== Mus musculus Btbd1, BTB/POZ domain-containing protein 1 ==

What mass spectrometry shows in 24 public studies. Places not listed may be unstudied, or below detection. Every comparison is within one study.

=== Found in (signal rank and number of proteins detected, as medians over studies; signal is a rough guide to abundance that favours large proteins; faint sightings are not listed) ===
- activated CD4+ T cells [no. 2300 of 4400 (1 study)]
- heart [no. 2900 of 5600 (2 studies, 1700 to 4100)]
- mast cells [no. 3500 of 6600 (1 study)]
- IMG microglial cells [no. 4500 of 8100 (1 study)]
- round spermatids [no. 4400 of 7000 (1 study)]
- B cells [no. 4600 of 7500 (1 study)]
- ML-1 cells [no. 4900 of 7100 (1 study)]
- spinal cord stem cell cultures [no. 5000 of 7700 (1 study)]
- retina [no. 5100 of 7700 (1 study)]
- spermatogonia [no. 4900 of 7300 (1 study)]
- CD8+ T cells [no. 5200 of 7700 (1 study)]
- primary neurons [no. 5800 of 9200 (1 study)]
- subcutaneous adipose tissue [no. 5600 of 8700 (1 study)]
- embryonic fibroblasts [no. 5700 of 9000 (1 study)]
- visceral adipose tissue [no. 5700 of 8700 (1 study)]
- brown adipose tissue [no. 5400 of 7900 (1 study)]
- thalamus [no. 6000 of 8800 (1 study)]

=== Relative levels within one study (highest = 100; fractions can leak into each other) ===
- late 2-cell embryo 100, blastocyst 79, MII oocytes 37, 8-cell embryo 34, down to late 1-cell embryo 13

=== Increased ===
- 8-cell embryo vs 4-cell embryo — mouse oocytes and preimplantation embryos — quantified only in 8-cell (n=3)
- LPS and IL-4 (24 h) vs naive — CD19+ B cells sorted from lymph nodes of adult C57BL/6 mice — 2.9-fold (n=3)
- anti-IgM + IL-4 (40 h) vs naive — B cells purified from lymph nodes of adult C57BL/6 mice — quantified only in IgM + IL-4 (n=3)
- Dot1l knockout vs wild type — mouse CD8 T cells activated and expanded in culture for 8 days — 1.6-fold (n=4)
- IgE, IL-4 and IL-33 vs untreated — cultured primary mouse mast cells — 1.7-fold (n=4)
- tirapazamine-resistant subline (kept in 5 µM tirapazamine) vs parental line — mouse MH22a hepatoma cells — 1.3-fold (n=3)

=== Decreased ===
- 200 nM halofuginone (5 h) vs untreated, in eIF2α A/A cells — mouse embryonic fibroblasts with non-phosphorylatable eIF2α (S51A, A/A) — 1.3-fold (n=2)
- heterozygous Chchd10 mutant knock-in vs wild type — heart tissue of mice — 1.6-fold (n=4)
- 6-AN/Cys@ZIF-8 (24 h) vs untreated — mouse Hepa1-6 hepatoma cells — 1.9-fold (n=4)
- IgE and IL-4 vs untreated — cultured primary mouse mast cells — 1.9-fold (n=4)
- early diplotene vs late pachytene spermatocytes — sorted male germ cells from mouse testis — 1.6-fold (n=3)

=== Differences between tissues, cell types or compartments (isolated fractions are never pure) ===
- dorsal spinal cord vs dorsal root ganglia — Mus musculus — 1.7-fold lower (n=6)
- exosomes vs parental cell lysate — Mus musculus T-cell blasts — 10-fold higher (n=3)